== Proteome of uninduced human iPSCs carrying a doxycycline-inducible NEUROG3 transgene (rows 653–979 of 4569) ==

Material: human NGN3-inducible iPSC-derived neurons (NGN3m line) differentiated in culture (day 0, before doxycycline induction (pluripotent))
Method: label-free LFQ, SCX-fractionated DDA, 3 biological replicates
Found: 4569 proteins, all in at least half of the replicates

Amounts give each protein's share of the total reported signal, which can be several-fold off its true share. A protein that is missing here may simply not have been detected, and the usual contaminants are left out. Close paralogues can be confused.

PDHB (Pyruvate dehydrogenase E1 component subunit beta, mitochondrial) [P11177]: 0.025%; SMAP (Small acidic protein) [O00193]: 0.025%; SF3B6 (Splicing factor 3B subunit 6) [Q9Y3B4]: 0.025%; TCERG1 (Transcription elongation regulator 1) [O14776]: 0.025%; HMGA1 (High mobility group protein HMG-I/HMG-Y) [P17096]: 0.025%; VBP1 (Prefoldin subunit 3) [P61758]: 0.025%; ARL3 (ADP-ribosylation factor-like protein 3) [P36405]: 0.025%; SRSF9 (Serine/arginine-rich splicing factor 9) [Q13242]: 0.025%; GANAB (Neutral alpha-glucosidase AB) [Q14697]: 0.025%; CDC5L (Cell division cycle 5-like protein) [Q99459]: 0.025%; PSMD8 (26S proteasome non-ATPase regulatory subunit 8) [P48556]: 0.025%; CKMT1A (Creatine kinase U-type, mitochondrial) [P12532]: 0.025%; FUBP3 (Far upstream element-binding protein 3) [Q96I24]: 0.025%; UFM1 (Ubiquitin-fold modifier 1) [P61960]: 0.025%; MYBBP1A (Myb-binding protein 1A) [Q9BQG0]: 0.025%; IPO9 (Importin-9) [Q96P70]: 0.024%; TUBB4A (Tubulin beta-4A chain) [P04350]: 0.024%; AK2 (Adenylate kinase 2, mitochondrial) [P54819]: 0.024%; UBE2V1 (Ubiquitin-conjugating enzyme E2 variant 1) [Q13404]: 0.024%; SNRNP200 (U5 small nuclear ribonucleoprotein 200 kDa helicase) [O75643]: 0.024%.
PSMB6 (Proteasome subunit beta type-6) [P28072]: 0.024%; ATP1B3 (Sodium/potassium-transporting ATPase subunit beta-3) [P54709]: 0.024%; BCLAF1 (Bcl-2-associated transcription factor 1) [Q9NYF8]: 0.024%; SMARCC1 (SWI/SNF complex subunit SMARCC1) [Q92922]: 0.024%; EIF3D (Eukaryotic translation initiation factor 3 subunit D) [O15371]: 0.024%; HSD17B10 (3-hydroxyacyl-CoA dehydrogenase type-2) [Q99714]: 0.024%; PPM1G (Protein phosphatase 1G) [O15355]: 0.024%; EIF3L (Eukaryotic translation initiation factor 3 subunit L) [Q9Y262]: 0.024%; PRPF8 (Pre-mRNA-processing-splicing factor 8) [Q6P2Q9]: 0.024%; RTTN (Rotatin) [Q86VV8]: 0.024%; RBM4 (RNA-binding protein 4) [Q9BWF3]: 0.024%; EIF4E (Eukaryotic translation initiation factor 4E) [P06730]: 0.024%; CSNK2B (Casein kinase II subunit beta) [P67870]: 0.024%; CTPS1 (CTP synthase 1) [P17812]: 0.024%; PFDN2 (Prefoldin subunit 2) [Q9UHV9]: 0.024%; RBM12 (RNA-binding protein 12) [Q9NTZ6]: 0.024%; CSNK2A1/CSNK2A3 (Casein kinase II subunit alpha) [P68400]: 0.023%; ATP5PB (ATP synthase peripheral stalk subunit b, mitochondrial) [P24539]: 0.023%; HDGFL2 (Hepatoma-derived growth factor-related protein 2) [Q7Z4V5]: 0.023%; PES1 (Pescadillo homolog) [O00541]: 0.023%.
ACTL6A (Actin-like protein 6A) [O96019]: 0.023%; DHFR (Dihydrofolate reductase) [P00374]: 0.023%; CAPZB (F-actin-capping protein subunit beta) [P47756]: 0.023%; PDLIM1 (PDZ and LIM domain protein 1) [O00151]: 0.023%; RUVBL2 (RuvB-like 2) [Q9Y230]: 0.023%; HADHA (Trifunctional enzyme subunit alpha, mitochondrial) [P40939]: 0.023%; HDAC2 (Histone deacetylase 2) [Q92769]: 0.023%; GRHPR (Glyoxylate reductase/hydroxypyruvate reductase) [Q9UBQ7]: 0.023%; RPS15 (Small ribosomal subunit protein uS19) [P62841]: 0.023%; ARF4 (ADP-ribosylation factor 4) [P18085]: 0.023%; SF3B2 (Splicing factor 3B subunit 2) [Q13435]: 0.023%; PSMB3 (Proteasome subunit beta type-3) [P49720]: 0.023%; ABCE1 (ATP-binding cassette sub-family E member 1) [P61221]: 0.023%; PSMD12 (26S proteasome non-ATPase regulatory subunit 12) [O00232]: 0.023%; SNRPB2 (U2 small nuclear ribonucleoprotein B'') [P08579]: 0.023%; GNL3 (Guanine nucleotide-binding protein-like 3) [Q9BVP2]: 0.023%; TPM1 (Tropomyosin alpha-1 chain) [P09493]: 0.023%; ARCN1 (Coatomer subunit delta) [P48444]: 0.023%; FXR1 (RNA-binding protein FXR1) [P51114]: 0.023%; THRAP3 (Thyroid hormone receptor-associated protein 3) [Q9Y2W1]: 0.023%.
PSPC1 (Paraspeckle component 1) [Q8WXF1]: 0.022%; G6PD (Glucose-6-phosphate 1-dehydrogenase) [P11413]: 0.022%; MAGOHB (Protein mago nashi homolog 2) [Q96A72]: 0.022%; DDX19A (ATP-dependent RNA helicase DDX19A) [Q9NUU7]: 0.022%; CHORDC1 (Cysteine and histidine-rich domain-containing protein 1) [Q9UHD1]: 0.022%; CRKL (Crk-like protein) [P46109]: 0.022%; PSMB4 (Proteasome subunit beta type-4) [P28070]: 0.022%; UQCRC2 (Cytochrome b-c1 complex subunit 2, mitochondrial) [P22695]: 0.022%; VAPA (Vesicle-associated membrane protein-associated protein A) [Q9P0L0]: 0.022%; DRG1 (Developmentally-regulated GTP-binding protein 1) [Q9Y295]: 0.022%; MCM5 (DNA replication licensing factor MCM5) [P33992]: 0.022%; ABCF1 (ATP-binding cassette sub-family F member 1) [Q8NE71]: 0.022%; HNRNPUL2 (Heterogeneous nuclear ribonucleoprotein U-like protein 2) [Q1KMD3]: 0.022%; TXNDC12 (Thioredoxin domain-containing protein 12) [O95881]: 0.022%; CBX1 (Chromobox protein homolog 1) [P83916]: 0.022%; GNG5 (Guanine nucleotide-binding protein G(I)/G(S)/G(O) subunit gamma-5) [P63218]: 0.022%; SNRNP70 (U1 small nuclear ribonucleoprotein 70 kDa) [P08621]: 0.022%; DLAT (Dihydrolipoyllysine-residue acetyltransferase component of pyruvate dehydrogenase complex, mitochondrial) [P10515]: 0.022%; NANS (N-acetylneuraminate-9-phosphate synthase) [Q9NR45]: 0.022%; EIF3G (Eukaryotic translation initiation factor 3 subunit G) [O75821]: 0.022%.
GFPT2 (Glutamine--fructose-6-phosphate aminotransferase [isomerizing] 2) [O94808]: 0.022%; ATP5PF (ATP synthase peripheral stalk subunit F6, mitochondrial) [P18859]: 0.022%; RPN2 (Dolichyl-diphosphooligosaccharide--protein glycosyltransferase subunit 2) [P04844]: 0.022%; SRSF6 (Serine/arginine-rich splicing factor 6) [Q13247]: 0.022%; PPP1CA (Serine/threonine-protein phosphatase PP1-alpha catalytic subunit) [P62136]: 0.022%; USP39 (Ubiquitin carboxyl-terminal hydrolase 39) [Q53GS9]: 0.022%; CHD4 (Chromodomain-helicase-DNA-binding protein 4) [Q14839]: 0.022%; TCEA1 (Transcription elongation factor A protein 1) [P23193]: 0.022%; EIF6 (Eukaryotic translation initiation factor 6) [P56537]: 0.021%; CDV3 (Protein CDV3 homolog) [Q9UKY7]: 0.021%; ABRACL (Costars family protein ABRACL) [Q9P1F3]: 0.021%; DDX46 (Probable ATP-dependent RNA helicase DDX46) [A0A0C4DG89]: 0.021%; PDCD5 (Programmed cell death protein 5) [O14737]: 0.021%; PSMD6 (26S proteasome non-ATPase regulatory subunit 6) [Q15008]: 0.021%; LASP1 (LIM and SH3 domain protein 1) [Q14847]: 0.021%; FTH1 (Ferritin heavy chain) [P02794]: 0.021%; FANCI (Fanconi anemia group I protein) [Q9NVI1]: 0.021%; NIFK (MKI67 FHA domain-interacting nucleolar phosphoprotein) [Q9BYG3]: 0.021%; COPB1 (Coatomer subunit beta) [P53618]: 0.021%; GLUD1/GLUD2 (Glutamate dehydrogenase 1, mitochondrial) [P00367]: 0.021%.
TLN1 (Talin-1) [Q9Y490]: 0.021%; GSPT1 (Eukaryotic peptide chain release factor GTP-binding subunit ERF3A) [P15170]: 0.021%; ETFA (Electron transfer flavoprotein subunit alpha, mitochondrial) [P13804]: 0.021%; NDUFA8 (NADH dehydrogenase [ubiquinone] 1 alpha subcomplex subunit 8) [P51970]: 0.021%; RPA1 (Replication protein A 70 kDa DNA-binding subunit) [P27694]: 0.021%; CALD1 (Caldesmon 1) [E7EX44]: 0.021%; HADHB (Trifunctional enzyme subunit beta, mitochondrial) [P55084]: 0.021%; DYNC1H1 (Cytoplasmic dynein 1 heavy chain 1) [Q14204]: 0.021%; RTN3 (Reticulon-3) [O95197]: 0.021%; TSR1 (Pre-rRNA-processing protein TSR1 homolog) [Q2NL82]: 0.021%; PSME1 (Proteasome activator complex subunit 1) [Q06323]: 0.021%; NCBP1 (Nuclear cap-binding protein subunit 1) [Q09161]: 0.021%; SUMO1/SUMO1P1 (Small ubiquitin-related modifier 1) [P63165]: 0.02%; H1-10 (Histone H1.10) [Q92522]: 0.02%; SRSF11 (Serine/arginine-rich splicing factor 11) [Q05519]: 0.02%; SRSF7 (Serine/arginine-rich splicing factor 7) [Q16629]: 0.02%; RAB2A (Ras-related protein Rab-2A) [P61019]: 0.02%; DNAJC8 (DnaJ homolog subfamily C member 8) [O75937]: 0.02%; CYCS (Cytochrome c) [P99999]: 0.02%; USP14 (Ubiquitin carboxyl-terminal hydrolase 14) [P54578]: 0.02%.
AKAP12 (A-kinase anchor protein 12) [Q02952]: 0.02%; SNRPA1 (U2 small nuclear ribonucleoprotein A') [P09661]: 0.02%; BRIX1 (Ribosome biogenesis protein BRX1 homolog) [Q8TDN6]: 0.02%; PRDX4 (Peroxiredoxin-4) [Q13162]: 0.02%; POLDIP3 (Polymerase delta-interacting protein 3) [Q9BY77]: 0.02%; UBE2K (Ubiquitin-conjugating enzyme E2 K) [P61086]: 0.02%; NUP62 (Nuclear pore glycoprotein p62) [P37198]: 0.02%; CDC42 (Cell division control protein 42 homolog) [P60953]: 0.02%; PLEKHA5 (Pleckstrin homology domain-containing family A member 5) [Q9HAU0]: 0.02%; BOLA2 (BolA-like protein 2) [Q9H3K6]: 0.02%; SAR1A (Small COPII coat GTPase SAR1A) [Q9NR31]: 0.02%; BASP1 (Brain acid soluble protein 1) [P80723]: 0.02%; MYDGF (Myeloid-derived growth factor) [Q969H8]: 0.02%; CDK7 (Cyclin-dependent kinase 7) [P50613]: 0.02%, detected in 2 of 3; CYC1 (Cytochrome c1, heme protein, mitochondrial) [P08574]: 0.02%; FDPS (Farnesyl pyrophosphate synthase) [P14324]: 0.02%; NLN (Neurolysin, mitochondrial) [Q9BYT8]: 0.02%; BLMH (Bleomycin hydrolase) [Q13867]: 0.02%; UBA2 (SUMO-activating enzyme subunit 2) [Q9UBT2]: 0.02%; UBE2G1 (Ubiquitin-conjugating enzyme E2 G1) [P62253]: 0.02%.
NOP56 (Nucleolar protein 56) [O00567]: 0.02%; DNA2 (DNA replication ATP-dependent helicase/nuclease DNA2) [P51530]: 0.02%; ISG15 (Ubiquitin-like protein ISG15) [P05161]: 0.02%; HSD17B12 (Very-long-chain 3-oxoacyl-CoA reductase) [Q53GQ0]: 0.02%; SARNP (SAP domain-containing ribonucleoprotein) [P82979]: 0.019%; RCC1 (Regulator of chromosome condensation) [P18754]: 0.019%; SARS1 (Serine--tRNA ligase, cytoplasmic) [P49591]: 0.019%; UBAP2L (Ubiquitin-associated protein 2-like) [Q14157]: 0.019%; PRPF40A (Pre-mRNA-processing factor 40 homolog A) [O75400]: 0.019%; CDH1 (Cadherin-1) [P12830]: 0.019%; UBE2M (NEDD8-conjugating enzyme Ubc12) [P61081]: 0.019%; FIS1 (Mitochondrial fission 1 protein) [Q9Y3D6]: 0.019%; MARS1 (Methionine--tRNA ligase, cytoplasmic) [P56192]: 0.019%; RRBP1 (Ribosome-binding protein 1) [Q9P2E9]: 0.019%; SF1 (Splicing factor 1) [Q15637]: 0.019%; UBE2C (Ubiquitin-conjugating enzyme E2 C) [O00762]: 0.019%; JPT2 (Jupiter microtubule associated homolog 2) [Q9H910]: 0.019%; MRPS17 (Small ribosomal subunit protein uS17m) [Q9Y2R5]: 0.019%; ATXN2L (Ataxin-2-like protein) [Q8WWM7]: 0.019%; NT5DC1 (5'-nucleotidase domain-containing protein 1) [Q5TFE4]: 0.019%.
PAFAH1B3 (Platelet-activating factor acetylhydrolase IB subunit alpha1) [Q15102]: 0.019%; CAPZA2 (F-actin-capping protein subunit alpha-2) [P47755]: 0.019%; SMS (Spermine synthase) [P52788]: 0.019%; RBM14 (RNA-binding protein 14) [Q96PK6]: 0.019%; DIAPH3 (Protein diaphanous homolog 3) [Q9NSV4]: 0.019%; MSH2 (DNA mismatch repair protein Msh2) [P43246]: 0.019%; PFDN5 (Prefoldin subunit 5) [Q99471]: 0.019%; ACOT13 (Acyl-coenzyme A thioesterase 13) [Q9NPJ3]: 0.019%; OCIAD1 (OCIA domain-containing protein 1) [Q9NX40]: 0.019%; PYM1 (Partner of Y14 and mago) [Q9BRP8]: 0.019%; GSR (Glutathione reductase, mitochondrial) [P00390]: 0.019%; RAB14 (Ras-related protein Rab-14) [P61106]: 0.019%; ITGB1 (Integrin beta-1) [P05556]: 0.019%; DDB1 (DNA damage-binding protein 1) [Q16531]: 0.019%; SMARCA5 (SWI/SNF-related matrix-associated actin-dependent regulator of chromatin subfamily A member 5) [O60264]: 0.019%; HYDIN (Hydrocephalus-inducing protein homolog) [Q4G0P3]: 0.018%, detected in 2 of 3; XPO5 (Exportin-5) [Q9HAV4]: 0.018%; SAE1 (SUMO-activating enzyme subunit 1) [Q9UBE0]: 0.018%; CIRBP (Cold-inducible RNA-binding protein) [Q14011]: 0.018%; ALPL (Alkaline phosphatase, tissue-nonspecific isozyme) [P05186]: 0.018%.
PSMD10 (26S proteasome non-ATPase regulatory subunit 10) [O75832]: 0.018%; NDUFA5 (NADH dehydrogenase [ubiquinone] 1 alpha subcomplex subunit 5) [Q16718]: 0.018%; RANBP2 (E3 SUMO-protein ligase RanBP2) [P49792]: 0.018%; UBQLN1 (Ubiquilin-1) [Q9UMX0]: 0.018%; MTX2 (Metaxin-2) [O75431]: 0.018%; DNAJB6 (DnaJ homolog subfamily B member 6) [O75190]: 0.018%; TCOF1 (Treacle protein) [Q13428]: 0.018%; KPNA6 (Importin subunit alpha-7) [O60684]: 0.018%; UBTF (Nucleolar transcription factor 1) [P17480]: 0.018%; DLST (Dihydrolipoyllysine-residue succinyltransferase component of 2-oxoglutarate dehydrogenase complex, mitochondrial) [P36957]: 0.018%; S100A11 (Protein S100-A11) [P31949]: 0.018%; SRP72 (Signal recognition particle subunit SRP72) [O76094]: 0.018%; COTL1 (Coactosin-like protein) [Q14019]: 0.018%; SLC25A1 (Tricarboxylate transport protein, mitochondrial) [P53007]: 0.018%; RAB1B (Ras-related protein Rab-1B) [Q9H0U4]: 0.018%; EPHX1 (Epoxide hydrolase 1) [P07099]: 0.018%; ECHDC1 (Ethylmalonyl-CoA decarboxylase) [Q9NTX5]: 0.018%; GCN1 (Stalled ribosome sensor GCN1) [Q92616]: 0.018%; CLNS1A (Methylosome subunit pICln) [P54105]: 0.018%; RALA (Ras-related protein Ral-A) [P11233]: 0.018%.
XRN2 (5'-3' exoribonuclease 2) [Q9H0D6]: 0.018%; SRRT (Serrate RNA effector molecule homolog) [Q9BXP5]: 0.018%; TTLL12 (Tubulin--tyrosine ligase-like protein 12) [Q14166]: 0.018%; ADISSP (Adipose-secreted signaling protein) [Q9GZN8]: 0.018%; TPR (Nucleoprotein TPR) [P12270]: 0.018%; CTNNA2 (Catenin alpha-2) [P26232]: 0.018%; GSPT2 (Eukaryotic peptide chain release factor GTP-binding subunit ERF3B) [Q8IYD1]: 0.018%; MKI67 (Proliferation marker protein Ki-67) [P46013]: 0.018%; AGPS (Alkyldihydroxyacetonephosphate synthase, peroxisomal) [O00116]: 0.018%; CTTN (Src substrate cortactin) [Q14247]: 0.018%; PSMC4 (26S proteasome regulatory subunit 6B) [P43686]: 0.018%; DARS1 (Aspartate--tRNA ligase, cytoplasmic) [P14868]: 0.018%; NUP93 (Nuclear pore complex protein Nup93) [Q8N1F7]: 0.018%; PTCD1 (Pentatricopeptide repeat-containing protein 1, mitochondrial) [O75127]: 0.018%; COPS3 (COP9 signalosome complex subunit 3) [Q9UNS2]: 0.018%; RRM1 (Ribonucleoside-diphosphate reductase large subunit) [P23921]: 0.018%; ENAH (Protein enabled homolog) [A0A0U1RRM6]: 0.018%; OTUB1 (Ubiquitin thioesterase OTUB1) [Q96FW1]: 0.017%; CRMP1 (Dihydropyrimidinase-related protein 1) [Q14194]: 0.017%; DLGAP5 (Disks large-associated protein 5) [Q15398]: 0.017%.
MAP1B (Microtubule-associated protein 1B) [P46821]: 0.017%; LCP1 (Plastin-2) [P13796]: 0.017%; PLIN3 (Perilipin-3) [O60664]: 0.017%; PAPSS1 (Bifunctional 3'-phosphoadenosine 5'-phosphosulfate synthase 1) [O43252]: 0.017%; LONP1 (Lon protease homolog, mitochondrial) [P36776]: 0.017%; NIPSNAP1 (Protein NipSnap homolog 1) [Q9BPW8]: 0.017%; RIF1 (Telomere-associated protein RIF1) [Q5UIP0]: 0.017%; CENPV (Centromere protein V) [Q7Z7K6]: 0.017%; DKC1 (H/ACA ribonucleoprotein complex subunit DKC1) [O60832]: 0.017%; TFRC (Transferrin receptor protein 1) [P02786]: 0.017%; ESD (S-formylglutathione hydrolase) [P10768]: 0.017%; ARPC4 (Actin-related protein 2/3 complex subunit 4) [P59998]: 0.017%; TPP2 (Tripeptidyl-peptidase 2) [P29144]: 0.017%; ISYNA1 (Inositol-3-phosphate synthase 1) [Q9NPH2]: 0.017%; ADRM1 (Proteasomal ubiquitin receptor ADRM1) [Q16186]: 0.017%; UBE2D2/UBE2D3 (Ubiquitin-conjugating enzyme E2 D2) [P62837]: 0.017%; PDCD11 (Protein RRP5 homolog) [Q14690]: 0.017%; MVD (Diphosphomevalonate decarboxylase) [P53602]: 0.017%; DNM2 (Dynamin-2) [P50570]: 0.017%; RANBP3 (Ran-binding protein 3) [Q9H6Z4]: 0.017%.
ACO2 (Aconitate hydratase, mitochondrial) [Q99798]: 0.017%; NDUFA4 (Cytochrome c oxidase subunit NDUFA4) [O00483]: 0.017%; CORO1C (Coronin-1C) [Q9ULV4]: 0.017%; PCK2 (Phosphoenolpyruvate carboxykinase [GTP], mitochondrial) [Q16822]: 0.017%; RBM39 (RNA-binding protein 39) [Q14498]: 0.017%; HPRT1 (Hypoxanthine-guanine phosphoribosyltransferase) [P00492]: 0.017%; AKR1B1 (Aldo-keto reductase family 1 member B1) [P15121]: 0.017%; ARL14EP (ARL14 effector protein) [Q8N8R7]: 0.017%; CALB1 (Calbindin) [P05937]: 0.017%; H1-0 (Histone H1.0) [P07305]: 0.017%, detected in 2 of 3; ATP6V1B2 (V-type proton ATPase subunit B, brain isoform) [P21281]: 0.017%; SGTA (Small glutamine-rich tetratricopeptide repeat-containing protein alpha) [O43765]: 0.017%; CSRP2 (Cysteine and glycine-rich protein 2) [Q16527]: 0.017%; LAP3 (Cytosol aminopeptidase) [P28838]: 0.017%; CSTF2T (Cleavage stimulation factor subunit 2 tau variant) [Q9H0L4]: 0.017%; HK1 (Hexokinase-1) [P19367]: 0.017%; MRTO4 (mRNA turnover protein 4 homolog) [Q9UKD2]: 0.017%; HCFC1 (Host cell factor 1) [A6NEM2]: 0.017%; SRRM1 (Serine/arginine repetitive matrix protein 1) [Q8IYB3]: 0.017%; CISD2 (CDGSH iron-sulfur domain-containing protein 2) [Q8N5K1]: 0.017%.
SART3 (Spliceosome associated factor 3, U4/U6 recycling protein) [Q15020]: 0.017%; LIMK2 (Protein phosphatase 1 regulatory subunit 14) [B5MC51]: 0.017%; FAM162A (Protein FAM162A) [Q96A26]: 0.017%; HNRNPH2 (Heterogeneous nuclear ribonucleoprotein H2) [P55795]: 0.017%; PSMB2 (Proteasome subunit beta type-2) [P49721]: 0.016%; IDH2 (Isocitrate dehydrogenase [NADP], mitochondrial) [P48735]: 0.016%; NOC2L (Nucleolar complex protein 2 homolog) [Q9Y3T9]: 0.016%; CDC123 (Translation initiation factor eIF2 assembly protein) [O75794]: 0.016%; STAU2 (Double-stranded RNA-binding protein Staufen homolog 2) [Q9NUL3]: 0.016%; VARS1 (Valine--tRNA ligase) [P26640]: 0.016%; TSPYL1 (Testis-specific Y-encoded-like protein 1) [Q9H0U9]: 0.016%; PSMD4 (26S proteasome non-ATPase regulatory subunit 4) [P55036]: 0.016%; GGCT (Gamma-glutamylcyclotransferase) [O75223]: 0.016%; POLR1C (DNA-directed RNA polymerases I and III subunit RPAC1) [O15160]: 0.016%; SCFD1 (Sec1 family domain-containing protein 1) [Q8WVM8]: 0.016%; CHTOP (Chromatin target of PRMT1 protein) [Q9Y3Y2]: 0.016%; COPE (Coatomer subunit epsilon) [O14579]: 0.016%; PAFAH1B1 (Platelet-activating factor acetylhydrolase IB subunit beta) [P43034]: 0.016%; IKBKB (Inhibitor of nuclear factor kappa-B kinase subunit beta) [O14920]: 0.016%, detected in 2 of 3; PLD3 (5'-3' exonuclease PLD3) [Q8IV08]: 0.016%.
NAXE (NAD(P)H-hydrate epimerase) [Q8NCW5]: 0.016%; ATP5MK (ATP synthase F(0) complex subunit k, mitochondrial) [Q96IX5]: 0.016%; ARID3B (AT-rich interactive domain-containing protein 3B) [Q8IVW6]: 0.016%; EIF1AX (Eukaryotic translation initiation factor 1A, X-chromosomal) [P47813]: 0.016%; AP2B1 (AP-2 complex subunit beta) [P63010]: 0.016%; CSNK2A2 (Casein kinase II subunit alpha') [P19784]: 0.016%; UBE2O ((E3-independent) E2 ubiquitin-conjugating enzyme) [Q9C0C9]: 0.016%; PPID (Peptidyl-prolyl cis-trans isomerase D) [Q08752]: 0.016%; GOT1 (Aspartate aminotransferase, cytoplasmic) [P17174]: 0.016%; MSN (Moesin) [P26038]: 0.016%; CDO1 (Cysteine dioxygenase type 1) [Q16878]: 0.016%; QARS1 (Glutamine--tRNA ligase) [P47897]: 0.016%; TPD52L2 (Tumor protein D54) [O43399]: 0.016%; PWP1 (Periodic tryptophan protein 1 homolog) [Q13610]: 0.016%; ANXA6 (Annexin A6) [P08133]: 0.016%; PBDC1 (Protein PBDC1) [Q9BVG4]: 0.016%; NES (Nestin) [P48681]: 0.016%; MRPL11 (Large ribosomal subunit protein uL11m) [Q9Y3B7]: 0.016%; TRIM71 (E3 ubiquitin-protein ligase TRIM71) [Q2Q1W2]: 0.016%; ACSL3 (Fatty acid CoA ligase Acsl3) [O95573]: 0.016%.
ACIN1 (Apoptotic chromatin condensation inducer in the nucleus) [Q9UKV3]: 0.016%; MTHFD2 (Bifunctional methylenetetrahydrofolate dehydrogenase/cyclohydrolase, mitochondrial) [P13995]: 0.016%; SCAF4 (SR-related and CTD-associated factor 4) [O95104]: 0.016%; PSME2 (Proteasome activator complex subunit 2) [Q9UL46]: 0.016%; TOMM70 (Mitochondrial import receptor subunit TOM70) [O94826]: 0.016%; SRP54 (Signal recognition particle subunit SRP54) [P61011]: 0.016%; PYCR1 (Pyrroline-5-carboxylate reductase 1, mitochondrial) [P32322]: 0.016%; DNAJC7 (DnaJ homolog subfamily C member 7) [Q99615]: 0.016%; CLPX (ATP-dependent clpX-like chaperone, mitochondrial) [O76031]: 0.016%; SUPT5H (Transcription elongation factor SPT5) [O00267]: 0.016%; TPX2 (Targeting protein for Xklp2) [Q9ULW0]: 0.016%; EIF2AK2 (Interferon-induced, double-stranded RNA-activated protein kinase) [P19525]: 0.016%; DDX42 (ATP-dependent RNA helicase DDX42) [Q86XP3]: 0.016%; EIF4A2 (Eukaryotic initiation factor 4A-II) [Q14240]: 0.016%; PTRH2 (Peptidyl-tRNA hydrolase 2, mitochondrial) [Q9Y3E5]: 0.016%; SRI (Sorcin) [P30626]: 0.015%; CCDC47 (PAT complex subunit CCDC47) [Q96A33]: 0.015%; APP (Amyloid-beta precursor protein) [P05067]: 0.015%; PHF5A (PHD finger-like domain-containing protein 5A) [Q7RTV0]: 0.015%; U2SURP (U2 snRNP-associated SURP motif-containing protein) [O15042]: 0.015%.
CYP51A1 (Lanosterol 14-alpha demethylase) [Q16850]: 0.015%; NSFL1C (NSFL1 cofactor p47) [Q9UNZ2]: 0.015%; DSG2 (Desmoglein-2) [Q14126]: 0.015%; APEH (Acylamino-acid-releasing enzyme) [P13798]: 0.015%; EIF2S1 (Eukaryotic translation initiation factor 2 subunit 1) [P05198]: 0.015%; CARS1 (Cysteine--tRNA ligase, cytoplasmic) [P49589]: 0.015%; SMARCE1 (SWI/SNF-related matrix-associated actin-dependent regulator of chromatin subfamily E member 1) [Q969G3]: 0.015%.